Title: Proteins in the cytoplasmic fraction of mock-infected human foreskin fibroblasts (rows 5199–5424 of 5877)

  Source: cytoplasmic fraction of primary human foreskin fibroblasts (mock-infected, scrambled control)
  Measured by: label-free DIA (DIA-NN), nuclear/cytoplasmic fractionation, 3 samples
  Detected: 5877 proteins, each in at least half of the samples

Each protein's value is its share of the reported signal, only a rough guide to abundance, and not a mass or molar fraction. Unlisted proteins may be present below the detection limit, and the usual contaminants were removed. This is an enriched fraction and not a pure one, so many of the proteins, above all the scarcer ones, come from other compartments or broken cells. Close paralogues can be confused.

symbol	protein name	amount (ppm)	detected in	usual location
ASF1B	Histone chaperone ASF1B	9.7	3/3	nucleus and cytoplasm
C1GALT1	Glycoprotein-N-acetylgalactosamine 3-beta-galactosyltransferase 1	9.7	3/3	membrane
PBLD	Phenazine biosynthesis-like domain-containing protein	9.7	3/3	
SYS1	Protein SYS1 homolog	9.7	3/3	Golgi
ABL2	Tyrosine-protein kinase ABL2	9.7	3/3	cytoplasm and cytoskeleton
TRMT61A	tRNA (adenine(58)-N(1))-methyltransferase catalytic subunit TRMT61A	9.7	3/3	nucleus
NR2C2	Nuclear receptor subfamily 2 group C member 2	9.7	3/3	nucleus
CTDSP1	Carboxy-terminal domain RNA polymerase II polypeptide A small phosphatase 1	9.6	3/3	nucleus
DCAF1	DDB1- and CUL4-associated factor 1	9.6	3/3	cytoplasm and nucleus
PRORP	Mitochondrial ribonuclease P catalytic subunit	9.6	3/3	mitochondrion
HUS1	Checkpoint protein HUS1	9.6	3/3	nucleus and cytoplasm
GIGYF1	GRB10-interacting GYF protein 1	9.6	3/3	
ZHX3	Zinc fingers and homeoboxes protein 3	9.6	3/3	nucleus
TPRKB	EKC/KEOPS complex subunit TPRKB	9.6	3/3	cytoplasm and cytosol
ADIRF	Adipogenesis regulatory factor	9.6	3/3	nucleus
ODR4	Protein odr-4 homolog	9.6	3/3	membrane
RAB7B	Ras-related protein Rab-7b	9.6	3/3	late endosome and lysosome
FRMD4A	FERM domain-containing protein 4A	9.6	3/3	cytoplasm and cytoskeleton
UVRAG	UV radiation resistance-associated gene protein	9.6	3/3	late endosome and lysosome
ARHGAP21	Rho GTPase-activating protein 21	9.6	3/3	Golgi and cell junction
DPH2	2-(3-amino-3-carboxypropyl)histidine synthase subunit 2	9.6	3/3	
ACVR1	Activin receptor type-1	9.6	3/3	membrane
SLC5A6	Sodium-dependent multivitamin transporter	9.6	3/3	cell membrane and apical cell membrane
TDRD7	Tudor domain-containing protein 7	9.5	3/3	cytoplasm
STAG2	Cohesin subunit SA-2	9.5	3/3	nucleus and chromosome
RBM19	Probable RNA-binding protein 19	9.5	2/3	nucleus and nucleolus
SLC66A2	Solute carrier family 66 member 2	9.5	2/3	membrane
ARHGAP24	Rho GTPase-activating protein 24	9.5	3/3	cytoplasm and cytoskeleton
SLC25A51	Mitochondrial nicotinamide adenine dinucleotide transporter SLC25A51	9.5	3/3	mitochondrion
NHLRC3	NHL repeat-containing protein 3	9.5	3/3	secreted
PKP4	Plakophilin-4	9.5	3/3	cell junction and desmosome
AKAP11	A-kinase anchor protein 11	9.5	3/3	cytoplasm and cytoskeleton
TAPT1	Transmembrane anterior posterior transformation protein 1 homolog	9.5	3/3	cytoplasm and cytoskeleton
POLR3C	DNA-directed RNA polymerase III subunit RPC3	9.4	3/3	nucleus
RCOR1	REST corepressor 1	9.4	3/3	nucleus
GANC	Neutral alpha-glucosidase C	9.4	3/3	
TMEM147	BOS complex subunit TMEM147	9.4	3/3	endoplasmic reticulum and nucleus
SP100	Nuclear autoantigen Sp-100	9.4	3/3	nucleus and pml body
COX15	Heme A synthase COX15	9.4	3/3	mitochondrion
CHD8	Chromodomain-helicase-DNA-binding protein 8	9.4	3/3	nucleus
KBTBD2	Kelch repeat and BTB domain-containing protein 2	9.4	3/3	
NIFK	MKI67 FHA domain-interacting nucleolar phosphoprotein	9.3	3/3	nucleus and nucleolus
PIGO	GPI ethanolamine phosphate transferase 3, catalytic subunit	9.3	3/3	endoplasmic reticulum
MED20	Mediator of RNA polymerase II transcription subunit 20	9.3	3/3	nucleus
BDKRB2	B2 bradykinin receptor	9.3	3/3	cell membrane
ACYP2	Acylphosphatase-2	9.3	3/3	
SNX14	Sorting nexin-14	9.3	3/3	lysosome and late endosome membrane
AKAP9	A-kinase anchor protein 9	9.3	3/3	Golgi and cytoplasm
PHLDA1	Pleckstrin homology-like domain family A member 1	9.3	3/3	cytoplasm and cytoplasmic vesicle
ITPR2	Inositol 1,4,5-trisphosphate-gated calcium channel ITPR2	9.3	3/3	endoplasmic reticulum and cytoplasmic vesicle
SBF2	Myotubularin-related protein 13	9.3	3/3	cytoplasm and perinuclear region
FBXW8	F-box/WD repeat-containing protein 8	9.3	3/3	cytoplasm and perinuclear region
RALGAPB	Ral GTPase-activating protein subunit beta	9.3	3/3	
DCUN1D3	DCN1-like protein 3	9.3	3/3	cell membrane and cytoplasm
SLC9A6	Sodium/hydrogen exchanger 6	9.3	3/3	endosome membrane and recycling endosome membrane
SNIP1	Smad nuclear-interacting protein 1	9.3	2/3	nucleus
MRGPRF	Mas-related G-protein coupled receptor member F	9.3	3/3	cell membrane
BLTP3B	Bridge-like lipid transfer protein family member 3B	9.3	3/3	cytoplasm and cytosol
RIOX2	Ribosomal oxygenase 2	9.3	3/3	nucleus and nucleolus
WDR18	WD repeat-containing protein 18	9.2	3/3	nucleus and nucleolus
PARVB	Beta-parvin	9.2	3/3	cell junction and focal adhesion
DPYSL4	Dihydropyrimidinase-related protein 4	9.2	3/3	cytoplasm
GNL3	Guanine nucleotide-binding protein-like 3	9.2	3/3	nucleus and nucleolus
GTF2E1	General transcription factor IIE subunit 1	9.2	3/3	nucleus
MTX2	Metaxin-2	9.2	3/3	mitochondrion
ZCRB1	Zinc finger CCHC-type and RNA-binding motif-containing protein 1	9.2	2/3	nucleus and nucleoplasm
MCEE	Methylmalonyl-CoA epimerase, mitochondrial	9.2	3/3	mitochondrion
ATRN	Attractin	9.1	3/3	cell membrane and secreted
RBBP5	Retinoblastoma-binding protein 5	9.1	3/3	nucleus
OSTM1	Osteopetrosis-associated transmembrane protein 1	9.1	3/3	lysosome
TPCN1	Two pore channel protein 1	9.1	3/3	lysosome and endosome membrane
XXYLT1	Xyloside xylosyltransferase 1	9.1	3/3	endoplasmic reticulum
PGAP4	GPI-N-acetylgalactosamine transferase PGAP4	9.1	3/3	Golgi
ABCB6	ATP-binding cassette sub-family B member 6	9.1	3/3	cell membrane and mitochondrion
GAN	Gigaxonin	9.1	3/3	cytoplasm and cytoskeleton
PIK3R2	Phosphatidylinositol 3-kinase regulatory subunit beta	9.1	3/3	
POLE	DNA polymerase epsilon catalytic subunit A	9.1	2/3	nucleus
OSBPL2	Oxysterol-binding protein-related protein 2	9.1	3/3	cytoplasm and cytosol
PLTP	Phospholipid transfer protein	9.1	3/3	secreted and nucleus
NSMCE3	Non-structural maintenance of chromosomes element 3 homolog	9.1	3/3	cytoplasm and nucleus
GCFC2	Intron Large complex component GCFC2	9.1	3/3	nucleus and nucleoplasm
MAEA	E3 ubiquitin-protein transferase MAEA	9	3/3	cytoplasm and nucleus
CAMLG	Guided entry of tail-anchored proteins factor CAMLG	9	3/3	endoplasmic reticulum
POSTN	Periostin	9	3/3	Golgi and secreted
TDP1	Tyrosyl-DNA phosphodiesterase 1	9	2/3	nucleus and cytoplasm
METTL16	RNA N(6)-adenosine-methyltransferase METTL16	9	3/3	nucleus and cytoplasm
HEATR5B	HEAT repeat-containing protein 5B	9	3/3	cytoplasm and perinuclear region
CCNH	Cyclin-H	9	3/3	nucleus
PDZD8	PDZ domain-containing protein 8	9	3/3	endoplasmic reticulum
TOP3B	DNA topoisomerase 3-beta-1	9	3/3	
FAM210A	Protein FAM210A	9	3/3	membrane and mitochondrion
ABLIM1	Actin-binding LIM protein 1	8.9	3/3	cytoplasm and cytoskeleton
SYMPK	Symplekin	8.9	3/3	cytoplasm and cytoskeleton
ZNF185	Zinc finger protein 185	8.9	2/3	cytoplasm and cytoskeleton
ZEB2	Zinc finger E-box-binding homeobox 2	8.9	3/3	nucleus and chromosome
RAB38	Ras-related protein Rab-38	8.9	2/3	cell membrane and melanosome
TTK	Dual specificity protein kinase TTK	8.9	3/3	
CRELD1	Protein disulfide isomerase CRELD1	8.8	3/3	membrane
LYRM4	LYR motif-containing protein 4	8.8	3/3	mitochondrion and nucleus
BLOC1S5	Biogenesis of lysosome-related organelles complex 1 subunit 5	8.8	3/3	
CNEP1R1	Nuclear envelope phosphatase-regulatory subunit 1	8.8	3/3	nucleus and cytoplasm
BRD3	Bromodomain-containing protein 3	8.8	3/3	nucleus and chromosome
CSGALNACT2	Chondroitin sulfate N-acetylgalactosaminyltransferase 2	8.8	3/3	Golgi
COX16	Cytochrome c oxidase assembly protein COX16 homolog, mitochondrial	8.8	3/3	mitochondrion
NRG1	Pro-neuregulin-1, membrane-bound isoform	8.8	3/3	cell membrane and secreted
SFXN4	Sideroflexin-4	8.8	3/3	mitochondrion
KATNAL1	Katanin p60 ATPase-containing subunit A-like 1	8.8	3/3	cytoplasm and cytoskeleton
NHSL3	NHS-like protein 3	8.8	2/3	
FAM107B	Protein FAM107B	8.8	3/3	
POLR3A	DNA-directed RNA polymerase III subunit RPC1	8.7	3/3	nucleus and cytoplasm
GLCE	D-glucuronyl C5-epimerase	8.7	3/3	Golgi
SCRN3	Secernin-3	8.7	3/3	
NANP	N-acylneuraminate-9-phosphatase	8.7	3/3	
MAP4K3	Mitogen-activated protein kinase kinase kinase kinase 3	8.7	3/3	
GALNT16	Polypeptide N-acetylgalactosaminyltransferase 16	8.7	3/3	Golgi
DHPS	Deoxyhypusine synthase	8.7	3/3	
CLCN6	H(+)/Cl(-) exchange transporter 6	8.7	3/3	late endosome membrane
SH2B1	SH2B adapter protein 1	8.7	3/3	cytoplasm and membrane
STARD4	StAR-related lipid transfer protein 4	8.7	3/3	
SLC36A1	Proton-coupled amino acid transporter 1	8.7	3/3	cell membrane and apical cell membrane
MANBAL	Protein MANBAL	8.7	3/3	membrane
NGLY1	Peptide-N(4)-(N-acetyl-beta-glucosaminyl)asparagine amidase	8.7	3/3	cytoplasm
C2orf76	UPF0538 protein C2orf76	8.7	3/3	
GTPBP10	GTP-binding protein 10	8.7	3/3	nucleus and nucleolus
RBSN	Rabenosyn-5	8.7	3/3	cell membrane and early endosome membrane
CACTIN	Splicing factor Cactin	8.7	3/3	nucleus and cytoplasm
PDK1	[Pyruvate dehydrogenase (acetyl-transferring)] kinase isozyme 1, mitochondrial	8.6	3/3	mitochondrion
S1PR2	Sphingosine 1-phosphate receptor 2	8.6	3/3	cell membrane
SMARCA4	SWI/SNF-related matrix-associated actin-dependent regulator of chromatin subfamily A member 4	8.6	3/3	nucleus
PREPL	Prolyl endopeptidase-like	8.6	3/3	cytoplasm and cytosol
NFAT5	Nuclear factor of activated T-cells 5	8.6	3/3	nucleus and cytoplasm
ZFR	Zinc finger RNA-binding protein	8.6	3/3	nucleus and cytoplasm
TSR2	Pre-rRNA-processing protein TSR2 homolog	8.6	3/3	
PFKFB2	6-phosphofructo-2-kinase/fructose-2,6-bisphosphatase 2	8.5	3/3	
DAG1	Dystroglycan 1	8.5	3/3	secreted and extracellular space
RC3H1	Roquin-1	8.5	2/3	cytoplasm and p-body
MBD1	Methyl-CpG-binding domain protein 1	8.5	3/3	nucleus and chromosome
BRAP	BRCA1-associated protein	8.5	3/3	cytoplasm
PEX13	Peroxisomal membrane protein PEX13	8.5	3/3	peroxisome
COA3	Cytochrome c oxidase assembly factor 3 homolog, mitochondrial	8.5	2/3	mitochondrion
RYBP	RING1 and YY1-binding protein	8.5	3/3	nucleus and cytoplasm
PDE4DIP	Myomegalin	8.5	3/3	Golgi and cytoplasm
RPP25L	Ribonuclease P protein subunit p25-like protein	8.5	3/3	nucleus
NDE1	Nuclear distribution protein nudE homolog 1	8.5	3/3	cytoplasm and cytoskeleton
TMEM237	Transmembrane protein 237	8.5	3/3	membrane and cell projection
ZNHIT6	Box C/D snoRNA protein 1	8.5	3/3	
WDR76	WD repeat-containing protein 76	8.5	3/3	
WDR36	WD repeat-containing protein 36	8.4	3/3	nucleus and nucleolus
COQ10B	Coenzyme Q-binding protein COQ10 homolog B, mitochondrial	8.4	3/3	mitochondrion
B3GNT9	UDP-GlcNAc:betaGal beta-1,3-N-acetylglucosaminyltransferase 9	8.4	3/3	Golgi
SDK1	Protein sidekick-1	8.4	2/3	cell membrane and synapse
XAB2	Pre-mRNA-splicing factor SYF1	8.4	3/3	nucleus
NPHP3	Nephrocystin-3	8.4	3/3	cell projection and cilium
SECISBP2L	Selenocysteine insertion sequence-binding protein 2-like	8.4	3/3	
GPATCH4	G patch domain-containing protein 4	8.4	3/3	
MXRA7	Matrix-remodeling-associated protein 7	8.4	3/3	membrane
CDK14	Cyclin-dependent kinase 14	8.4	3/3	cell membrane and cytoplasm
LONP2	Lon protease homolog 2, peroxisomal	8.4	3/3	peroxisome
FOSB	Protein FosB	8.4	3/3	nucleus
BNIP2	BCL2/adenovirus E1B 19 kDa protein-interacting protein 2	8.4	3/3	cytoplasm and perinuclear region
EPHB3/EPHB4	Ephrin type-B receptor 3	8.4	3/3	cell membrane and cell projection
NRDE2	Nuclear exosome regulator NRDE2	8.3	3/3	nucleus and nucleolus
GAS6	Growth arrest-specific protein 6	8.3	3/3	secreted
CALCOCO2	Calcium-binding and coiled-coil domain-containing protein 2	8.3	3/3	cytoplasm and perinuclear region
HSPA12B	Heat shock 70 kDa protein 12B	8.3	3/3	
GXYLT1	Glucoside xylosyltransferase 1	8.3	3/3	membrane
SLX9	Ribosome biogenesis protein SLX9 homolog	8.3	2/3	nucleus and nucleolus
PPIG	Peptidyl-prolyl cis-trans isomerase G	8.3	3/3	nucleus
SYNJ1	Synaptojanin-1	8.3	3/3	cytoplasm and perinuclear region
TDRD3	Tudor domain-containing protein 3	8.3	2/3	cytoplasm and nucleus
FBXL12	F-box/LRR-repeat protein 12	8.2	3/3	
CLN8	Protein CLN8	8.2	3/3	endoplasmic reticulum
ABCC3	ATP-binding cassette sub-family C member 3	8.2	3/3	basolateral cell membrane and basal cell membrane
RABL2B	Rab-like protein 2B	8.2	2/3	cytoplasm and cytoskeleton
RNF2	E3 ubiquitin-protein ligase RING2	8.2	2/3	nucleus and cytoplasm
EXD2	Exonuclease 3'-5' domain-containing protein 2	8.2	3/3	mitochondrion and nucleus
RELB	Transcription factor RelB	8.2	3/3	nucleus and cytoplasm
ROR2	Tyrosine-protein kinase transmembrane receptor ROR2	8.2	3/3	cell membrane
PDSS2	All trans-polyprenyl-diphosphate synthase PDSS2	8.2	3/3	mitochondrion
HDAC8	Histone deacetylase 8	8.2	3/3	nucleus and chromosome
PRKAB2	5'-AMP-activated protein kinase subunit beta-2	8.2	3/3	
MED1	Mediator of RNA polymerase II transcription subunit 1	8.2	3/3	nucleus
DENND5A	DENN domain-containing protein 5A	8.2	3/3	Golgi
CAVIN2	Caveolae-associated protein 2	8.1	3/3	cytoplasm and cytosol
LMBRD1	Lysosomal cobalamin transport escort protein LMBD1	8.1	3/3	endoplasmic reticulum and lysosome
MRM1	rRNA methyltransferase 1, mitochondrial	8.1	3/3	mitochondrion
BAG1	BAG family molecular chaperone regulator 1	8.1	3/3	nucleus and cytoplasm
SLC6A6	Sodium- and chloride-dependent taurine transporter	8.1	3/3	cell membrane
CEP41	Centrosomal protein of 41 kDa	8.1	3/3	cytoplasm and cytoskeleton
DDHD2	Triacylglycerol hydrolase DDHD2	8.1	3/3	cytoplasm and cytosol
TEX2	Testis-expressed protein 2	8.1	3/3	endoplasmic reticulum and nucleus
TMUB1	Transmembrane and ubiquitin-like domain-containing protein 1	8.1	3/3	membrane and postsynaptic cell membrane
LAMA2	Laminin subunit alpha-2	8.1	2/3	secreted and extracellular space
DENND5B	DENN domain-containing protein 5B	8.1	3/3	membrane
LAGE3	EKC/KEOPS complex subunit LAGE3	8	3/3	cytoplasm and nucleus
PLSCR1	Phospholipid scramblase 1	8	3/3	cell membrane and nucleus
KIAA0930	Uncharacterized protein KIAA0930	8	3/3	
MTMR12	Myotubularin-related protein 12	8	3/3	cytoplasm and sarcoplasmic reticulum
SLC37A4	Glucose-6-phosphate exchanger SLC37A4	8	3/3	endoplasmic reticulum
ATP11A/ATP11C/ATP11B	Phospholipid-transporting ATPase IH	8	2/3	cell membrane and early endosome
ITM2B	Integral membrane protein 2B	8	3/3	Golgi and cell membrane
OBSL1	Obscurin-like protein 1	7.9	3/3	cytoplasm and cytoskeleton
RNASET2	Ribonuclease T2	7.9	3/3	secreted and lysosome
TCF12	Transcription factor 12	7.9	3/3	nucleus
LIG1	DNA ligase 1	7.9	3/3	nucleus
GMPR	GMP reductase 1	7.9	3/3	
HSF1	Heat shock factor protein 1	7.9	3/3	nucleus and cytoplasm
GTF3C3	General transcription factor 3C polypeptide 3	7.9	3/3	nucleus
MFSD12	Major facilitator superfamily domain-containing protein 12	7.9	2/3	melanosome membrane and lysosome
BTD	Biotinidase	7.9	3/3	secreted and extracellular space
EFR3A	Protein EFR3 homolog A	7.9	3/3	cell membrane and cytoplasm
FBXO30	F-box only protein 30	7.8	3/3	
CCDC91	Coiled-coil domain-containing protein 91	7.8	3/3	membrane and Golgi
MAP4K2	Mitogen-activated protein kinase kinase kinase kinase 2	7.8	3/3	cytoplasm and basolateral cell membrane
RHBDD1	Rhomboid-related protein 4	7.8	3/3	endoplasmic reticulum and mitochondrion
IDNK	Probable gluconokinase	7.8	3/3	
SP140	Nuclear body protein SP140	7.8	3/3	nucleus and pml body
PAXBP1	PAX3- and PAX7-binding protein 1	7.8	3/3	nucleus
MIER1	Mesoderm induction early response protein 1	7.8	3/3	nucleus and cytoplasm
ATPAF2	ATP synthase mitochondrial F1 complex assembly factor 2	7.8	3/3	mitochondrion
TMEM161A	Transmembrane protein 161A	7.8	3/3	membrane
NKAP	NF-kappa-B-activating protein	7.8	3/3	nucleus
SPATS2	Spermatogenesis-associated serine-rich protein 2	7.8	3/3	cytoplasm
CWC27	Spliceosome-associated protein CWC27 homolog	7.8	3/3	nucleus
RAB11FIP2	Rab11 family-interacting protein 2	7.7	3/3	cell projection and phagocytic cup
GABPA	GA-binding protein alpha chain	7.7	3/3	nucleus